Title: LOC_Os03g55150 Eukaryotic translation initiation factor 5A, Oryza sativa

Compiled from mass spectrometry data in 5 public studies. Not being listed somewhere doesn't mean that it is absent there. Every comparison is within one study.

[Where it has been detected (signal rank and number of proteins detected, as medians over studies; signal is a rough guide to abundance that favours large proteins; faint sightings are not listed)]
* shoot	no. 170 of 4300 (1 study)
* shoot (Oryza sativa with Rhizoctonia solani)	no. 170 of 4300 (1 study)
* leaf	no. 550 of 6200 (3 studies, 440 to 6300)
* leaf (Oryza sativa with Magnaporthe oryzae)	no. 460 of 2300 (1 study)
* anther	no. 1300 of 2000 (1 study)

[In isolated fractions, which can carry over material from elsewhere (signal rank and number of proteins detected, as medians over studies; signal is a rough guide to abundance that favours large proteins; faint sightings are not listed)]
* shoot, extracellular vesicles	no. 480 of 3900 (1 study)
* shoot, extracellular vesicles (Oryza sativa with Rhizoctonia solani)	no. 670 of 3300 (1 study)